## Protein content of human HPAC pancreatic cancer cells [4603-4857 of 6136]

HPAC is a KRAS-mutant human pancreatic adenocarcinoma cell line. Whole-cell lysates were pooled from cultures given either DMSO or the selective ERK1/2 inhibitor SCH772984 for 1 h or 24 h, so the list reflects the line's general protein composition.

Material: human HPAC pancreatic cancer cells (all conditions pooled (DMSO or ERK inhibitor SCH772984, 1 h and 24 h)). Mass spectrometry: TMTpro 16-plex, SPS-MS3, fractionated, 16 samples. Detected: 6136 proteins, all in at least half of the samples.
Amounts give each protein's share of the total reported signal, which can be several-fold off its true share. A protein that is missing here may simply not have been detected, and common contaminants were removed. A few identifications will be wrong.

4603. CMC1 COX assembly mitochondrial protein homolog — 11 ppm
4604. CDC37L1 Hsp90 co-chaperone Cdc37-like 1 — 10 ppm
4605. SEMA3A Semaphorin-3A — 10 ppm
4606. TMEM70 Transmembrane protein 70, mitochondrial — 10 ppm
4607. UBAP1 Ubiquitin-associated protein 1 — 10 ppm
4608. RALBP1 RalA-binding protein 1 — 10 ppm
4609. HERC1 Probable E3 ubiquitin-protein ligase HERC1 — 10 ppm
4610. SLBP Histone RNA hairpin-binding protein — 10 ppm
4611. PPM1F Protein phosphatase 1F — 10 ppm
4612. LSM7 U6 snRNA-associated Sm-like protein LSm7 — 10 ppm
4613. SPRY4 Protein sprouty homolog 4 — 10 ppm
4614. PLP2 Proteolipid protein 2 — 10 ppm
4615. TRMT61B tRNA (adenine(58)-N(1))-methyltransferase, mitochondrial — 10 ppm
4616. NSMCE3 Non-structural maintenance of chromosomes element 3 homolog — 10 ppm
4617. CASP9 Caspase-9 — 10 ppm
4618. USP3 Ubiquitin carboxyl-terminal hydrolase 3 — 10 ppm
4619. PIP4K2B Phosphatidylinositol 5-phosphate 4-kinase type-2 beta — 10 ppm
4620. MAPKAPK5 MAP kinase-activated protein kinase 5 — 10 ppm
4621. SCO1 Protein SCO1 homolog, mitochondrial — 10 ppm
4622. TMCO3 Transmembrane and coiled-coil domain-containing protein 3 — 10 ppm
4623. NAT14 Probable N-acetyltransferase 14 — 10 ppm
4624. FASTKD1 FAST kinase domain-containing protein 1, mitochondrial — 10 ppm
4625. SLC7A6OS Probable RNA polymerase II nuclear localization protein SLC7A6OS — 10 ppm
4626. MRM1 rRNA methyltransferase 1, mitochondrial — 10 ppm
4627. MLLT1 Protein ENL — 10 ppm
4628. C1orf52 UPF0690 protein C1orf52 — 10 ppm
4629. CCNH Cyclin-H — 10 ppm
4630. GSKIP GSK3B-interacting protein — 10 ppm
4631. CKAP2 Cytoskeleton-associated protein 2 — 10 ppm
4632. TUBAL3 Tubulin alpha chain-like 3 — 10 ppm
4633. FAM98C Protein FAM98C — 10 ppm
4634. MRPL52 Large ribosomal subunit protein mL52 — 10 ppm
4635. TPD52L1 Tumor protein D53 — 10 ppm
4636. GTF2E1 General transcription factor IIE subunit 1 — 10 ppm
4637. NFKBIE NF-kappa-B inhibitor epsilon — 10 ppm
4638. NFYB Nuclear transcription factor Y subunit beta — 10 ppm
4639. CCDC9 Coiled-coil domain-containing protein 9 — 10 ppm
4640. CDC25C M-phase inducer phosphatase 3 — 10 ppm
4641. GJB3 Gap junction beta-3 protein — 10 ppm
4642. EOGT EGF domain-specific O-linked N-acetylglucosamine transferase — 10 ppm
4643. NAA38 N-alpha-acetyltransferase 38, NatC auxiliary subunit — 10 ppm
4644. CTU2 Cytoplasmic tRNA 2-thiolation protein 2 — 10 ppm
4645. YJU2 Splicing factor YJU2 — 10 ppm
4646. TEX30 Testis-expressed protein 30 — 10 ppm
4647. KDM5A Lysine-specific demethylase 5A — 10 ppm
4648. BMP4 Bone morphogenetic protein 4 — 10 ppm
4649. MUL1 Mitochondrial ubiquitin ligase activator of NFKB 1 — 10 ppm
4650. TTPAL Alpha-tocopherol transfer protein-like — 10 ppm
4651. PRNP Major prion protein — 10 ppm
4652. USE1 Vesicle transport protein USE1 — 10 ppm
4653. NUDT4 Diphosphoinositol polyphosphate phosphohydrolase 2 — 10 ppm
4654. DENND2D DENN domain-containing protein 2D — 10 ppm
4655. MANSC1 MANSC domain-containing protein 1 — 10 ppm
4656. MAN2C1 Alpha-mannosidase 2C1 — 10 ppm
4657. GAMT Guanidinoacetate N-methyltransferase — 10 ppm
4658. RMND5A E3 ubiquitin-protein transferase RMND5A — 10 ppm
4659. MAPKAPK2 MAP kinase-activated protein kinase 2 — 10 ppm
4660. TSPAN14 Tetraspanin-14 — 10 ppm
4661. PHACTR4 Phosphatase and actin regulator 4 — 10 ppm
4662. SYS1 Protein SYS1 homolog — 10 ppm
4663. EPHA1 Ephrin type-A receptor 1 — 10 ppm
4664. USP33 Ubiquitin carboxyl-terminal hydrolase 33 — 10 ppm
4665. GPR180 Integral membrane protein GPR180 — 10 ppm
4666. ZWINT Outer kinetochore KNL1 complex subunit ZWINT — 10 ppm
4667. DRAM2 DNA damage-regulated autophagy modulator protein 2 — 10 ppm
4668. ARHGEF17 Rho guanine nucleotide exchange factor 17 — 10 ppm
4669. THAP12 52 kDa repressor of the inhibitor of the protein kinase — 10 ppm
4670. ACTR8 Actin-related protein 8 — 10 ppm
4671. MED13 Mediator of RNA polymerase II transcription subunit 13 — 9.9 ppm
4672. GMEB1 Glucocorticoid modulatory element-binding protein 1 — 9.9 ppm
4673. PRMT9 Protein arginine N-methyltransferase 9 — 9.9 ppm
4674. HMGN3 High mobility group nucleosome-binding domain-containing protein 3 — 9.9 ppm
4675. DSCC1 Sister chromatid cohesion protein DCC1 — 9.9 ppm
4676. PISD Phosphatidylserine decarboxylase proenzyme, mitochondrial — 9.9 ppm
4677. WDR37 WD repeat-containing protein 37 — 9.9 ppm
4678. PNPLA8 Calcium-independent phospholipase A2-gamma — 9.9 ppm
4679. ACBD6 Acyl-CoA-binding domain-containing protein 6 — 9.9 ppm
4680. DCAF8 DDB1- and CUL4-associated factor 8 — 9.9 ppm
4681. RIT1 GTP-binding protein Rit1 — 9.9 ppm
4682. MRPS18C Small ribosomal subunit protein bS18m — 9.9 ppm
4683. BSDC1 BSD domain-containing protein 1 — 9.9 ppm
4684. C1GALT1 Glycoprotein-N-acetylgalactosamine 3-beta-galactosyltransferase 1 — 9.8 ppm
4685. ITGA5 Integrin alpha-5 — 9.8 ppm
4686. ADAM17 Disintegrin and metalloproteinase domain-containing protein 17 — 9.8 ppm
4687. SPDL1 Protein Spindly — 9.8 ppm
4688. SLC39A6 Zinc transporter ZIP6 — 9.8 ppm
4689. UVSSA UV-stimulated scaffold protein A — 9.8 ppm
4690. PTRH1 Peptidyl-tRNA hydrolase — 9.8 ppm
4691. KLC3 Kinesin light chain 3 — 9.8 ppm
4692. RIOX2 Ribosomal oxygenase 2 — 9.8 ppm
4693. NEU1 Sialidase-1 — 9.8 ppm
4694. COA4 Cytochrome c oxidase assembly factor 4 homolog, mitochondrial — 9.8 ppm
4695. MTERF4 Transcription termination factor 4, mitochondrial — 9.8 ppm
4696. FRRS1 Ferric-chelate reductase 1 — 9.8 ppm
4697. KMT2C Histone-lysine N-methyltransferase 2C — 9.8 ppm
4698. GATM Glycine amidinotransferase, mitochondrial — 9.8 ppm
4699. UFC1 Ubiquitin-fold modifier-conjugating enzyme 1 — 9.8 ppm
4700. TOMM6 Mitochondrial import receptor subunit TOM6 homolog — 9.8 ppm
4701. GOSR2 Golgi SNAP receptor complex member 2 — 9.8 ppm
4702. MPC2 Mitochondrial pyruvate carrier 2 — 9.8 ppm
4703. PALM Paralemmin-1 — 9.8 ppm
4704. ITPKC Inositol-trisphosphate 3-kinase C — 9.8 ppm
4705. CAMK2N1 Calcium/calmodulin-dependent protein kinase II inhibitor 1 — 9.7 ppm
4706. GOLGA7 Golgin subfamily A member 7 — 9.7 ppm
4707. NECTIN1 Nectin-1 — 9.7 ppm
4708. SIAE Sialate O-acetylesterase — 9.7 ppm
4709. TRIM59 Tripartite motif-containing protein 59 — 9.7 ppm
4710. B4GALT4 Beta-1,4-galactosyltransferase 4 — 9.7 ppm
4711. ATPAF2 ATP synthase mitochondrial F1 complex assembly factor 2 — 9.7 ppm
4712. RBM7 RNA-binding protein 7 — 9.7 ppm
4713. DUS1L tRNA-dihydrouridine(16/17) synthase [NAD(P)(+)]-like — 9.7 ppm
4714. LRCH4 Leucine-rich repeat and calponin homology domain-containing protein 4 — 9.6 ppm
4715. EPB41L5 Band 4.1-like protein 5 — 9.6 ppm
4716. HIRA Protein HIRA — 9.6 ppm
4717. LTV1 Protein LTV1 homolog — 9.6 ppm
4718. RABGEF1 Rab5 GDP/GTP exchange factor — 9.6 ppm
4719. TMEM230 Transmembrane protein 230 — 9.6 ppm
4720. XXYLT1 Xyloside xylosyltransferase 1 — 9.6 ppm
4721. RIPK3 Receptor-interacting serine/threonine-protein kinase 3 — 9.6 ppm
4722. WDSUB1 WD repeat, SAM and U-box domain-containing protein 1 — 9.6 ppm
4723. CSNK1G2 Casein kinase I isoform gamma-2 — 9.6 ppm
4724. RCC1L RCC1-like G exchanging factor-like protein — 9.6 ppm
4725. UBE2V2 Ubiquitin-conjugating enzyme E2 variant 2 — 9.5 ppm
4726. POLG DNA polymerase subunit gamma-1 — 9.5 ppm
4727. ARHGAP42 Rho GTPase-activating protein 42 — 9.5 ppm
4728. STK17B Serine/threonine-protein kinase 17B — 9.5 ppm
4729. TERF2 Telomeric repeat-binding factor 2 — 9.5 ppm
4730. PAPOLG Poly(A) polymerase gamma — 9.5 ppm
4731. GTF2H4 General transcription factor IIH subunit 4 — 9.5 ppm
4732. PRUNE1 Exopolyphosphatase PRUNE1 — 9.5 ppm
4733. CLIP4 CAP-Gly domain-containing linker protein 4 — 9.5 ppm
4734. FBXO28 F-box only protein 28 — 9.5 ppm
4735. SH3YL1 SH3 domain-containing YSC84-like protein 1 — 9.5 ppm
4736. SPIN1 Spindlin-1 — 9.5 ppm
4737. LRRC41 Leucine-rich repeat-containing protein 41 — 9.5 ppm
4738. WBP4 WW domain-binding protein 4 — 9.5 ppm
4739. GM2A Ganglioside GM2 activator — 9.4 ppm
4740. IRAG2 Inositol 1,4,5-triphosphate receptor associated 2 — 9.4 ppm
4741. TTN Titin — 9.4 ppm
4742. NME7 Nucleoside diphosphate kinase homolog 7 — 9.4 ppm
4743. GOLPH3L Golgi phosphoprotein 3-like — 9.4 ppm
4744. NUP42 Nucleoporin NUP42 — 9.4 ppm
4745. RETREG2 Reticulophagy regulator 2 — 9.4 ppm
4746. CNOT4 CCR4-NOT transcription complex subunit 4 — 9.4 ppm
4747. VPS39 Vam6/Vps39-like protein — 9.4 ppm
4748. TMEM11 Transmembrane protein 11, mitochondrial — 9.4 ppm
4749. TAF7 Transcription initiation factor TFIID subunit 7 — 9.3 ppm
4750. ZKSCAN1 Zinc finger protein with KRAB and SCAN domains 1 — 9.3 ppm
4751. PIP4K2A Phosphatidylinositol 5-phosphate 4-kinase type-2 alpha — 9.3 ppm
4752. PLAAT3 Phospholipase A and acyltransferase 3 — 9.3 ppm
4753. NSMCE2 E3 SUMO-protein ligase NSE2 — 9.2 ppm
4754. INTS8 Integrator complex subunit 8 — 9.2 ppm
4755. MPP7 MAGUK p55 subfamily member 7 — 9.2 ppm
4756. SLC12A6 Solute carrier family 12 member 6 — 9.2 ppm
4757. ESCO2 N-acetyltransferase ESCO2 — 9.2 ppm
4758. DDRGK1 DDRGK domain-containing protein 1 — 9.2 ppm
4759. CHMP3 Charged multivesicular body protein 3 — 9.2 ppm
4760. CBX6 Chromobox protein homolog 6 — 9.2 ppm
4761. EIF4EBP2 Eukaryotic translation initiation factor 4E-binding protein 2 — 9.2 ppm
4762. NAV3 Neuron navigator 3 — 9.2 ppm
4763. CTSS Cathepsin S — 9.2 ppm
4764. ST3GAL1 CMP-N-acetylneuraminate-beta-galactosamide-alpha-2,3-sialyltransferase 1 — 9.2 ppm
4765. LPXN Leupaxin — 9.2 ppm
4766. IRF2 Interferon regulatory factor 2 — 9.2 ppm
4767. FUNDC2 FUN14 domain-containing protein 2 — 9.2 ppm
4768. NOVA2 RNA-binding protein Nova-2 — 9.1 ppm
4769. CRIM1 Cysteine-rich motor neuron 1 protein — 9.1 ppm
4770. MRPL22 Large ribosomal subunit protein uL22m — 9.1 ppm
4771. MED28 Mediator of RNA polymerase II transcription subunit 28 — 9.1 ppm
4772. CBX4 E3 SUMO-protein ligase CBX4 — 9.1 ppm
4773. ATF1 Cyclic AMP-dependent transcription factor ATF-1 — 9.1 ppm
4774. TEFM Transcription elongation factor, mitochondrial — 9.1 ppm
4775. TLR3 Toll-like receptor 3 — 9.1 ppm
4776. MED7 Mediator of RNA polymerase II transcription subunit 7 — 9.1 ppm
4777. MAN1A2 Mannosyl-oligosaccharide 1,2-alpha-mannosidase IB — 9.1 ppm
4778. NBEAL1 Neurobeachin-like protein 1 — 9.1 ppm
4779. TIMM8B Mitochondrial import inner membrane translocase subunit Tim8 B — 9.1 ppm
4780. PTPN3 Tyrosine-protein phosphatase non-receptor type 3 — 9.1 ppm
4781. CEP76 Centrosomal protein of 76 kDa — 9.1 ppm
4782. ZNF286B Putative zinc finger protein 286B — 9 ppm
4783. EPHB6 Ephrin type-B receptor 6 — 9 ppm
4784. ZDHHC3 Palmitoyltransferase ZDHHC3 — 9 ppm
4785. PDK3 [Pyruvate dehydrogenase (acetyl-transferring)] kinase isozyme 3, mitochondrial — 9 ppm
4786. MARS2 Methionine--tRNA ligase, mitochondrial — 9 ppm
4787. ACBD7 Acyl-CoA-binding domain-containing protein 7 — 9 ppm
4788. NDUFB8 NADH dehydrogenase [ubiquinone] 1 beta subcomplex subunit 8, mitochondrial — 9 ppm
4789. FAM210A Protein FAM210A — 9 ppm
4790. GPATCH1 G patch domain-containing protein 1 — 9 ppm
4791. ZFAND5 AN1-type zinc finger protein 5 — 9 ppm
4792. RAB11B Ras-related protein Rab-11B — 9 ppm
4793. USP16 Ubiquitin carboxyl-terminal hydrolase 16 — 9 ppm
4794. CBLL1 E3 ubiquitin-protein ligase Hakai — 8.9 ppm
4795. ZC3H8 Zinc finger CCCH domain-containing protein 8 — 8.9 ppm
4796. IFT74 Intraflagellar transport protein 74 homolog — 8.9 ppm
4797. NUDT12 NAD-capped RNA hydrolase NUDT12 — 8.9 ppm
4798. SLC25A46 Mitochondrial outer membrane protein SLC25A46 — 8.9 ppm
4799. CXorf38 Uncharacterized protein CXorf38 — 8.9 ppm
4800. MAP3K2 Mitogen-activated protein kinase kinase kinase 2 — 8.9 ppm
4801. LAMA4 Laminin subunit alpha-4 — 8.9 ppm
4802. GEMIN6 Gem-associated protein 6 — 8.9 ppm
4803. CYB5R4 Cytochrome b5 reductase 4 — 8.9 ppm
4804. RUFY2 RUN and FYVE domain-containing protein 2 — 8.9 ppm
4805. SIK3 Serine/threonine-protein kinase SIK3 — 8.9 ppm
4806. TSPYL1 Testis-specific Y-encoded-like protein 1 — 8.9 ppm
4807. MXRA7 Matrix-remodeling-associated protein 7 — 8.9 ppm
4808. SDCBP2 Syntenin-2 — 8.9 ppm
4809. IGF1R Insulin-like growth factor 1 receptor — 8.9 ppm
4810. CDC25B M-phase inducer phosphatase 2 — 8.8 ppm
4811. KDM3A Lysine-specific demethylase 3A — 8.8 ppm
4812. TRAPPC5 Trafficking protein particle complex subunit 5 — 8.8 ppm
4813. MACROD1 ADP-ribose glycohydrolase MACROD1 — 8.8 ppm
4814. MRPL54 Large ribosomal subunit protein mL54 — 8.8 ppm
4815. CENPK Centromere protein K — 8.8 ppm
4816. AHR Aryl hydrocarbon receptor — 8.8 ppm
4817. RNGTT mRNA-capping enzyme — 8.8 ppm
4818. WRAP53 Telomerase Cajal body protein 1 — 8.8 ppm
4819. SIRPA Tyrosine-protein phosphatase non-receptor type substrate 1 — 8.8 ppm
4820. HDHD2 Haloacid dehalogenase-like hydrolase domain-containing protein 2 — 8.8 ppm
4821. HSCB Iron-sulfur cluster co-chaperone protein HscB — 8.8 ppm
4822. BRPF1 Peregrin — 8.8 ppm
4823. SHFL Shiftless antiviral inhibitor of ribosomal frameshifting protein — 8.8 ppm
4824. PDE6D Retinal rod rhodopsin-sensitive cGMP 3',5'-cyclic phosphodiesterase subunit delta — 8.8 ppm
4825. CCPG1 Cell cycle progression protein 1 — 8.7 ppm
4826. DNAJC17 DnaJ homolog subfamily C member 17 — 8.7 ppm
4827. DUS2 tRNA-dihydrouridine(20) synthase [NAD(P)+]-like — 8.7 ppm
4828. TIMM17A Mitochondrial import inner membrane translocase subunit Tim17-A — 8.7 ppm
4829. ACOT13 Acyl-coenzyme A thioesterase 13 — 8.7 ppm
4830. GLIPR1 Glioma pathogenesis-related protein 1 — 8.7 ppm
4831. CPTP Ceramide-1-phosphate transfer protein — 8.7 ppm
4832. QSOX1 Sulfhydryl oxidase 1 — 8.7 ppm
4833. SCML2 Sex comb on midleg-like protein 2 — 8.7 ppm
4834. MCUB Calcium uniporter regulatory subunit MCUb, mitochondrial — 8.7 ppm
4835. SKP2 S-phase kinase-associated protein 2 — 8.7 ppm
4836. TDP2 Tyrosyl-DNA phosphodiesterase 2 — 8.7 ppm
4837. KMT2B Histone-lysine N-methyltransferase 2B — 8.7 ppm
4838. SHARPIN Sharpin — 8.7 ppm
4839. FAM161B Protein FAM161B — 8.7 ppm
4840. MTFR1L Mitochondrial fission regulator 1-like — 8.6 ppm
4841. ZNF384 Zinc finger protein 384 — 8.6 ppm
4842. PHC3 Polyhomeotic-like protein 3 — 8.6 ppm
4843. NUDT14 Uridine diphosphate glucose pyrophosphatase NUDT14 — 8.6 ppm
4844. MTO1 5-taurinomethyluridine-[tRNA] synthase subunit MTO1, mitochondrial — 8.6 ppm
4845. CHURC1 Protein Churchill — 8.6 ppm
4846. DAB2 Disabled homolog 2 — 8.6 ppm
4847. TNFRSF12A Tumor necrosis factor receptor superfamily member 12A — 8.6 ppm
4848. MEA1 Male-enhanced antigen 1 — 8.6 ppm
4849. STX6 Syntaxin-6 — 8.5 ppm
4850. AASS Alpha-aminoadipic semialdehyde synthase, mitochondrial — 8.5 ppm
4851. ARHGAP8 Rho GTPase-activating protein 8 — 8.5 ppm
4852. PDK1 [Pyruvate dehydrogenase (acetyl-transferring)] kinase isozyme 1, mitochondrial — 8.5 ppm
4853. WFDC2 WAP four-disulfide core domain protein 2 — 8.5 ppm
4854. ELOA Elongin-A — 8.5 ppm
4855. KLHL9/KLHL13 Kelch-like protein 9 — 8.5 ppm
4856. POMK Protein O-mannose kinase — 8.5 ppm
4857. RNF2 E3 ubiquitin-protein ligase RING2 — 8.5 ppm